Title: ypvA – Probable ATP-dependent helicase YpvA in Bacillus subtilis

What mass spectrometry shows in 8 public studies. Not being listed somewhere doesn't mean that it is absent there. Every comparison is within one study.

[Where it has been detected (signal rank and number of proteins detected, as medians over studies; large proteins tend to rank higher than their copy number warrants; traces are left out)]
pellicle biofilm | #710 of 2500 (1 study)
spores and germinating cells | #610 of 1500 (1 study)
spores | #860 of 1800 (1 study)
cultured cells | #850 of 1700 (5 studies, 600 to 1100)

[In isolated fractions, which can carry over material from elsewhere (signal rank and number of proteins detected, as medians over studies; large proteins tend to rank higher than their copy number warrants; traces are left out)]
cultured cells, soluble fraction | #460 of 1700 (1 study)

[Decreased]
3% ethanol (60 min) vs untreated, in stressosome deletion strain, in Bacillus subtilis PY79 cells with clean deletion of rsbRA-rsbS and all other stressosome components: 1.9× (n=3)
3% ethanol (60 min) vs untreated, in rsbRA/rsbS stop-codon strain, in Bacillus subtilis PY79 cells with stop codons in rsbRA and rsbS and deletion of other stressosome components: 2.1× (n=3)
60 min at 54 °C vs before heat shock, wild type, in Bacillus subtilis cultures grown in LB medium at 37 °C: 1.9× (n=3)
20 h vs 8 h of biofilm growth, in pellicle biofilm of Bacillus subtilis NCIB 3610: 5.5× (n=3)
32 h vs 8 h of biofilm growth, in pellicle biofilm of Bacillus subtilis NCIB 3610: 5.1× (n=3)